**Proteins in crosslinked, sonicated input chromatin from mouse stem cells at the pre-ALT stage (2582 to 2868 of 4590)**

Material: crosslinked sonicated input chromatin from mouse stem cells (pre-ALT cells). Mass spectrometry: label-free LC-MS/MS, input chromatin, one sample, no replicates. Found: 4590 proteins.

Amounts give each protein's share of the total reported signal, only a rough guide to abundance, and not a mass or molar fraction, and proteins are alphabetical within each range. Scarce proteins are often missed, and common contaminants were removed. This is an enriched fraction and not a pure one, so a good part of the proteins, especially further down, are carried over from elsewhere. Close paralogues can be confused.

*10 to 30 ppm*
{"Symbol": "Abcb1b/Abcb1a/Abcb4", "Known location": "cell membrane and apical cell membrane"}
{"Symbol": "Abcb6", "Known location": "cell membrane and mitochondrion"}
{"Symbol": "Abcb7", "Known location": "mitochondrion"}
{"Symbol": "Abcf3", "Known location": ""}
{"Symbol": "Abi1", "Known location": "cytoplasm and nucleus"}
{"Symbol": "Acot7", "Known location": "cytoplasm and cytosol"}
{"Symbol": "Acsf2", "Known location": "mitochondrion"}
{"Symbol": "Acsf3", "Known location": "mitochondrion"}
{"Symbol": "Actr8", "Known location": "nucleus and chromosome"}
{"Symbol": "Acyp1", "Known location": ""}
{"Symbol": "Adat1", "Known location": ""}
{"Symbol": "Adissp", "Known location": "secreted"}
{"Symbol": "Ahsa2", "Known location": ""}
{"Symbol": "Ak1", "Known location": "cytoplasm"}
{"Symbol": "Akap10", "Known location": "mitochondrion and membrane"}
{"Symbol": "Amacr", "Known location": "peroxisome and mitochondrion"}
{"Symbol": "Ankhd1", "Known location": ""}
{"Symbol": "Ankmy2", "Known location": "cell projection and cilium"}
{"Symbol": "Arl14ep", "Known location": "cytoplasm"}
{"Symbol": "Arl3", "Known location": "Golgi and cytoplasm"}
{"Symbol": "Arpc5l", "Known location": "cytoplasm and cytoskeleton"}
{"Symbol": "As3mt", "Known location": "cytoplasm and cytosol"}
{"Symbol": "Asph", "Known location": "endoplasmic reticulum and sarcoplasmic reticulum membrane"}
{"Symbol": "Atp6v0a1", "Known location": "cytoplasmic vesicle and clathrin-coated vesicle membrane"}
{"Symbol": "Bacc1", "Known location": "nucleus"}
{"Symbol": "Bag4", "Known location": "cytoplasm"}
{"Symbol": "Bckdhb", "Known location": "mitochondrion"}
{"Symbol": "Bckdk", "Known location": "mitochondrion"}
{"Symbol": "Bcl7c", "Known location": ""}
{"Symbol": "Bclaf3", "Known location": "mitochondrion"}
{"Symbol": "Bnip1", "Known location": "endoplasmic reticulum and mitochondrion"}
{"Symbol": "Brox", "Known location": "nucleus"}
{"Symbol": "Cand2", "Known location": "nucleus"}
{"Symbol": "Cask", "Known location": "nucleus and cytoplasm"}
{"Symbol": "Cbfb", "Known location": "nucleus"}
{"Symbol": "Ccnb2", "Known location": ""}
{"Symbol": "Cdc42bpg", "Known location": "cytoplasm"}
{"Symbol": "Cemip2", "Known location": "cell membrane"}
{"Symbol": "Cep131", "Known location": "cytoplasm and cytoskeleton"}
{"Symbol": "Cetn2", "Known location": "cytoplasm and cytoskeleton"}
{"Symbol": "Chaf1a", "Known location": "nucleus"}
{"Symbol": "Chchd2", "Known location": "nucleus and mitochondrion"}
{"Symbol": "Ckmt1", "Known location": "mitochondrion"}
{"Symbol": "Clip1", "Known location": "cytoplasm and cytoskeleton"}
{"Symbol": "Cog1", "Known location": "Golgi"}
{"Symbol": "Commd2", "Known location": "cytoplasm"}
{"Symbol": "Copg2", "Known location": "cytoplasm and cytosol"}
{"Symbol": "Copz1", "Known location": "cytoplasm and Golgi"}
{"Symbol": "Cox5b", "Known location": "mitochondrion"}
{"Symbol": "Cpsf4", "Known location": "nucleus"}
{"Symbol": "Crtap", "Known location": "secreted and extracellular space"}
{"Symbol": "Cwf19l2", "Known location": ""}
{"Symbol": "Cyp51a1", "Known location": "endoplasmic reticulum and microsome membrane"}
{"Symbol": "Dag1", "Known location": "secreted and extracellular space"}
{"Symbol": "Daxx", "Known location": "cytoplasm and nucleus"}
{"Symbol": "Dcp2", "Known location": "cytoplasm and p-body"}
{"Symbol": "Ddx31", "Known location": "nucleus and nucleolus"}
{"Symbol": "Dmtn", "Known location": "cytoplasm and cytosol"}
{"Symbol": "Dpp9", "Known location": "cytoplasm and cytosol"}
{"Symbol": "Dpy30", "Known location": "nucleus and Golgi"}
{"Symbol": "Drap1", "Known location": "nucleus"}
{"Symbol": "Drg1", "Known location": "nucleus and cytoplasm"}
{"Symbol": "Dus2", "Known location": "cytoplasm and endoplasmic reticulum"}
{"Symbol": "Dusp12", "Known location": "nucleus and cytoplasm"}
{"Symbol": "Ecd", "Known location": "cytoplasm and nucleus"}
{"Symbol": "Ehmt1", "Known location": "nucleus and chromosome"}
{"Symbol": "Eif3m", "Known location": "cytoplasm"}
{"Symbol": "Eps8l2", "Known location": "cytoplasm and cell projection"}
{"Symbol": "Fam162a", "Known location": "mitochondrion"}
{"Symbol": "Fam32a", "Known location": "nucleus"}
{"Symbol": "Fastkd2", "Known location": "mitochondrion"}
{"Symbol": "Fkbp15", "Known location": "cytoplasm and cell projection"}
{"Symbol": "Fkbp2", "Known location": "endoplasmic reticulum"}
{"Symbol": "Fkbp9", "Known location": "endoplasmic reticulum"}
{"Symbol": "Fnta", "Known location": ""}
{"Symbol": "FPPCON_ENSBTAP00000016046", "Known location": ""}
{"Symbol": "FPPCON_ENSBTAP00000018574", "Known location": ""}
{"Symbol": "Fsd1", "Known location": "cytoplasm and cytoskeleton"}
{"Symbol": "Gaa", "Known location": "lysosome"}
{"Symbol": "Gabarapl2", "Known location": "cytoplasmic vesicle and autophagosome"}
{"Symbol": "Gcdh", "Known location": "mitochondrion"}
{"Symbol": "Get4", "Known location": "cytoplasm and cytosol"}
{"Symbol": "Gins2", "Known location": "nucleus and chromosome"}
{"Symbol": "Gins3", "Known location": "nucleus and chromosome"}
{"Symbol": "Gipc1", "Known location": "cytoplasm and membrane"}
{"Symbol": "Gja1", "Known location": "cell membrane and cell junction"}
{"Symbol": "Gm14399", "Known location": ""}
{"Symbol": "Gmppb", "Known location": "cytoplasm"}
{"Symbol": "Gorasp2", "Known location": "Golgi and endoplasmic reticulum"}
{"Symbol": "Gstm5", "Known location": "cytoplasm"}
{"Symbol": "Gtf2h1", "Known location": "nucleus"}
{"Symbol": "H1f10", "Known location": ""}
{"Symbol": "Hagh", "Known location": "mitochondrion and cytoplasm"}
{"Symbol": "Hbs1l", "Known location": "cytoplasm"}
{"Symbol": "Hexim1", "Known location": "nucleus and cytoplasm"}
{"Symbol": "Hjurp", "Known location": "nucleus and nucleolus"}
{"Symbol": "Hmgcl", "Known location": "mitochondrion and peroxisome"}
{"Symbol": "Hook1", "Known location": "cytoplasm and cytoskeleton"}
{"Symbol": "Ifrd2", "Known location": ""}
{"Symbol": "Ilk", "Known location": "cell junction and focal adhesion"}
{"Symbol": "Impa1", "Known location": "cytoplasm"}
{"Symbol": "Ints8", "Known location": "nucleus and chromosome"}
{"Symbol": "Isg20l2", "Known location": "nucleus and nucleolus"}
{"Symbol": "Itpa", "Known location": "cytoplasm"}
{"Symbol": "Itpr3", "Known location": "endoplasmic reticulum and cytoplasmic vesicle"}
{"Symbol": "Iws1", "Known location": "nucleus"}
{"Symbol": "Kgd4", "Known location": "mitochondrion"}
{"Symbol": "Kifbp", "Known location": "cytoplasm and cytoskeleton"}
{"Symbol": "Klhl13", "Known location": ""}
{"Symbol": "L3mbtl2", "Known location": "nucleus"}
{"Symbol": "Lamp1", "Known location": "lysosome and endosome membrane"}
{"Symbol": "Lancl2", "Known location": "nucleus and cytoplasm"}
{"Symbol": "Leo1", "Known location": "nucleus"}
{"Symbol": "Letm1", "Known location": "mitochondrion"}
{"Symbol": "Lrrc57", "Known location": "membrane"}
{"Symbol": "Map1a", "Known location": "cytoplasm and cytoskeleton"}
{"Symbol": "Map2k7", "Known location": "nucleus and cytoplasm"}
{"Symbol": "Map4k5", "Known location": "cytoplasm"}
{"Symbol": "Mcrip1", "Known location": "nucleus and cytoplasm"}
{"Symbol": "Mfn1", "Known location": "mitochondrion"}
{"Symbol": "Mga", "Known location": "nucleus"}
{"Symbol": "Mlf2", "Known location": "cytoplasm and nucleus"}
{"Symbol": "Mmut", "Known location": "mitochondrion and cytoplasm"}
{"Symbol": "Mogs", "Known location": "endoplasmic reticulum"}
{"Symbol": "Mon2", "Known location": "early endosome membrane"}
{"Symbol": "Mpst", "Known location": "cytoplasm and mitochondrion"}
{"Symbol": "Mrpl11", "Known location": "mitochondrion"}
{"Symbol": "Mrpl14", "Known location": "mitochondrion"}
{"Symbol": "Mrpl38", "Known location": "mitochondrion"}
{"Symbol": "Mrpl43", "Known location": "mitochondrion"}
{"Symbol": "Mrps15", "Known location": "mitochondrion"}
{"Symbol": "Mrps22", "Known location": "mitochondrion"}
{"Symbol": "Mrps28", "Known location": "mitochondrion"}
{"Symbol": "Mrps33", "Known location": "mitochondrion"}
{"Symbol": "Mrps7", "Known location": "mitochondrion"}
{"Symbol": "Mycbp2", "Known location": "nucleus and cell projection"}
{"Symbol": "Myh14", "Known location": ""}
{"Symbol": "Myo10", "Known location": "cytoplasm and cytosol"}
{"Symbol": "Myo6", "Known location": "Golgi and nucleus"}
{"Symbol": "Myo9b", "Known location": "cytoplasm and cell cortex"}
{"Symbol": "Natd1", "Known location": ""}
{"Symbol": "Nav1", "Known location": "cytoplasm and cytoskeleton"}
{"Symbol": "Ncoa3", "Known location": "cytoplasm and nucleus"}
{"Symbol": "Ndufa12", "Known location": "mitochondrion"}
{"Symbol": "Ndufa13", "Known location": "mitochondrion and nucleus"}
{"Symbol": "Ndufaf1", "Known location": "mitochondrion"}
{"Symbol": "Ndufb5", "Known location": "mitochondrion"}
{"Symbol": "Ndufs5", "Known location": "mitochondrion"}
{"Symbol": "Ndufs8", "Known location": "mitochondrion"}
{"Symbol": "Ndufv2", "Known location": "mitochondrion"}
{"Symbol": "Nectin2", "Known location": "cell membrane"}
{"Symbol": "Nedd4l", "Known location": "cytoplasm and Golgi"}
{"Symbol": "Nelfa", "Known location": "nucleus"}
{"Symbol": "Nelfb", "Known location": "nucleus"}
{"Symbol": "Nhp2", "Known location": "nucleus and nucleolus"}
{"Symbol": "Nkrf", "Known location": "nucleus and nucleolus"}
{"Symbol": "Nme7", "Known location": "cytoplasm and cytoskeleton"}
{"Symbol": "Nop53", "Known location": "nucleus and nucleolus"}
{"Symbol": "Nosip", "Known location": "cytoplasm and nucleus"}
{"Symbol": "Nsa2", "Known location": "nucleus and nucleolus"}
{"Symbol": "Nsrp1", "Known location": "nucleus"}
{"Symbol": "Nt5c", "Known location": "cytoplasm"}
{"Symbol": "Numb", "Known location": "cell membrane and endosome membrane"}
{"Symbol": "Obsl1", "Known location": "cytoplasm and perinuclear region"}
{"Symbol": "Ogfr", "Known location": "cytoplasm and nucleus"}
{"Symbol": "Otud6b", "Known location": ""}
{"Symbol": "Pakap", "Known location": "apical cell membrane"}
{"Symbol": "Pals2", "Known location": "membrane"}
{"Symbol": "Parvb", "Known location": "cell junction and focal adhesion"}
{"Symbol": "Pck2", "Known location": "mitochondrion"}
{"Symbol": "Pcyox1l", "Known location": "secreted"}
{"Symbol": "Pdcd2", "Known location": "nucleus"}
{"Symbol": "Pdcl", "Known location": "cell projection and cilium"}
{"Symbol": "Pex1", "Known location": "cytoplasm and cytosol"}
{"Symbol": "Pgm1", "Known location": "cytoplasm"}
{"Symbol": "Pgs1", "Known location": "mitochondrion"}
{"Symbol": "Pih1d1", "Known location": "nucleus"}
{"Symbol": "Pik3c3", "Known location": "midbody and late endosome"}
{"Symbol": "Pinx1", "Known location": "nucleus and nucleolus"}
{"Symbol": "Pld3", "Known location": "endoplasmic reticulum and lysosome"}
{"Symbol": "Plod3", "Known location": "rough endoplasmic reticulum and endoplasmic reticulum"}
{"Symbol": "Pmf1", "Known location": "nucleus and chromosome"}
{"Symbol": "Poglut2", "Known location": "endoplasmic reticulum"}
{"Symbol": "Polr2h", "Known location": "nucleus and nucleolus"}
{"Symbol": "Polr2l", "Known location": "nucleus and nucleolus"}
{"Symbol": "Polr3c", "Known location": "nucleus"}
{"Symbol": "Polr3g", "Known location": "nucleus and cytoplasm"}
{"Symbol": "Ppa2", "Known location": "mitochondrion"}
{"Symbol": "Ppig", "Known location": "nucleus"}
{"Symbol": "Ppil4", "Known location": "nucleus"}
{"Symbol": "Ppp2r5a", "Known location": "cytoplasm and nucleus"}
{"Symbol": "Ppp2r5e", "Known location": "cytoplasm"}
{"Symbol": "Prc1", "Known location": "nucleus and cytoplasm"}
{"Symbol": "Prkra", "Known location": "cytoplasm and perinuclear region"}
{"Symbol": "Prxl2a", "Known location": "cytoplasm and secreted"}
{"Symbol": "Psmb10", "Known location": "cytoplasm and nucleus"}
{"Symbol": "Psmg3", "Known location": ""}
{"Symbol": "Ptpn12", "Known location": "cytoplasm and cell junction"}
{"Symbol": "Ptrh2", "Known location": "mitochondrion"}
{"Symbol": "Pura", "Known location": "nucleus"}
{"Symbol": "Pwwp3a", "Known location": "nucleus"}
{"Symbol": "Pygb", "Known location": ""}
{"Symbol": "Q80WR5", "Known location": "nucleus"}
{"Symbol": "Rab18", "Known location": "endoplasmic reticulum and Golgi"}
{"Symbol": "Rab3gap1", "Known location": "cytoplasm and endoplasmic reticulum"}
{"Symbol": "Rabgap1", "Known location": "cytoplasm and cytosol"}
{"Symbol": "Ramac", "Known location": "nucleus"}
{"Symbol": "Rbfox2", "Known location": "nucleus and cytoplasm"}
{"Symbol": "Rbm33", "Known location": "nucleus and cytoplasm"}
{"Symbol": "Rbm47", "Known location": "nucleus and cytoplasm"}
{"Symbol": "Rbm7", "Known location": "nucleus and nucleoplasm"}
{"Symbol": "Rcn1", "Known location": "endoplasmic reticulum"}
{"Symbol": "Recql5", "Known location": "nucleus and nucleoplasm"}
{"Symbol": "Resf1", "Known location": "nucleus"}
{"Symbol": "Rfwd3", "Known location": "nucleus and pml body"}
{"Symbol": "Rheb", "Known location": "endomembrane system and lysosome"}
{"Symbol": "Rnf138", "Known location": "chromosome"}
{"Symbol": "Rngtt", "Known location": "nucleus"}
{"Symbol": "Rprd1a", "Known location": "nucleus"}
{"Symbol": "Rprd2", "Known location": ""}
{"Symbol": "Rptor", "Known location": "cytoplasm and lysosome"}
{"Symbol": "Rraga/Rragb", "Known location": "cytoplasm and nucleus"}
{"Symbol": "Rragc/Rragd", "Known location": "cytoplasm and nucleus"}
{"Symbol": "Rrn3", "Known location": "nucleus and nucleolus"}
{"Symbol": "Rrp8", "Known location": "nucleus and nucleolus"}
{"Symbol": "Rsf1", "Known location": ""}
{"Symbol": "Sap30", "Known location": "nucleus"}
{"Symbol": "Sars2", "Known location": "mitochondrion"}
{"Symbol": "Scamp2", "Known location": "Golgi and recycling endosome membrane"}
{"Symbol": "Sec14l1", "Known location": "cytoplasm and Golgi"}
{"Symbol": "Sec63", "Known location": "endoplasmic reticulum"}
{"Symbol": "Sel1l", "Known location": "endoplasmic reticulum"}
{"Symbol": "Septin1", "Known location": "cytoplasm and cytoskeleton"}
{"Symbol": "Serpinb6c", "Known location": ""}
{"Symbol": "Setd3", "Known location": "cytoplasm and nucleus"}
{"Symbol": "Setdb1", "Known location": "nucleus and chromosome"}
{"Symbol": "Shq1", "Known location": "cytoplasm and cytosol"}
{"Symbol": "Sin3b", "Known location": "nucleus"}
{"Symbol": "Sipa1l3", "Known location": "apical cell membrane"}
{"Symbol": "Skp1", "Known location": ""}
{"Symbol": "Slc12a7", "Known location": "cell membrane"}
{"Symbol": "Snx4", "Known location": "early endosome and early endosome membrane"}
{"Symbol": "Spcs2", "Known location": "endoplasmic reticulum"}
{"Symbol": "Spdl1", "Known location": "cytoplasm and cytoskeleton"}
{"Symbol": "Sptlc2", "Known location": "endoplasmic reticulum"}
{"Symbol": "Stx4", "Known location": "cell membrane and cell projection"}
{"Symbol": "Suds3", "Known location": "nucleus"}
{"Symbol": "Sugp1", "Known location": "nucleus"}
{"Symbol": "Swap70", "Known location": "cytoplasm and cell membrane"}
{"Symbol": "Taf10", "Known location": "nucleus"}
{"Symbol": "Taf5", "Known location": "nucleus"}
{"Symbol": "Taf9/Taf9b", "Known location": "nucleus"}
{"Symbol": "Tango6", "Known location": "membrane"}
{"Symbol": "Tbc1d17", "Known location": "cytoplasmic vesicle and autophagosome"}
{"Symbol": "Tbcc", "Known location": "cytoplasm"}
{"Symbol": "Terf1", "Known location": "nucleus and chromosome"}
{"Symbol": "Thoc3", "Known location": "nucleus"}
{"Symbol": "Tmem43", "Known location": "endoplasmic reticulum and nucleus"}
{"Symbol": "Tor1aip2", "Known location": "endoplasmic reticulum and nucleus"}
{"Symbol": "Tox4", "Known location": "nucleus and chromosome"}
{"Symbol": "Tpd52l2", "Known location": ""}
{"Symbol": "Trip10", "Known location": "cytoplasm and cytoskeleton"}
{"Symbol": "Trub1", "Known location": "nucleus and cytoplasm"}
{"Symbol": "Tsen2", "Known location": "nucleus and nucleolus"}
{"Symbol": "Tst", "Known location": "mitochondrion"}
{"Symbol": "Ttc4", "Known location": "nucleus and nucleoplasm"}
{"Symbol": "Txndc17", "Known location": "cytoplasm"}
{"Symbol": "Txndc5", "Known location": "endoplasmic reticulum"}
{"Symbol": "Txnip", "Known location": "cytoplasm"}
{"Symbol": "Uba5", "Known location": "cytoplasm and nucleus"}
{"Symbol": "Urod", "Known location": "cytoplasm and cytosol"}
{"Symbol": "Usp11", "Known location": "nucleus and cytoplasm"}
{"Symbol": "Vcpip1", "Known location": "nucleus and cytoplasm"}
{"Symbol": "Vps11", "Known location": "late endosome membrane and lysosome"}
{"Symbol": "Vps16", "Known location": "late endosome membrane and lysosome"}
{"Symbol": "Vps35l", "Known location": "membrane and endosome"}
{"Symbol": "Vta1", "Known location": "cytoplasm and endosome membrane"}
{"Symbol": "Washc2", "Known location": "early endosome membrane and cell membrane"}
{"Symbol": "Wdr55", "Known location": "nucleus and nucleolus"}
{"Symbol": "Wdr6", "Known location": "cytoplasm"}
{"Symbol": "Wdr82", "Known location": "nucleus and chromosome"}
{"Symbol": "Wee1", "Known location": "nucleus"}
{"Symbol": "Xpnpep3", "Known location": "mitochondrion and cytoplasm"}
{"Symbol": "Zc3hav1", "Known location": "cytoplasm and nucleus"}
{"Symbol": "Zmynd8", "Known location": ""}
{"Symbol": "Znrd2", "Known location": "cytoplasm"}
{"Symbol": "Zscan4f/Zscan4c", "Known location": "nucleus and chromosome"}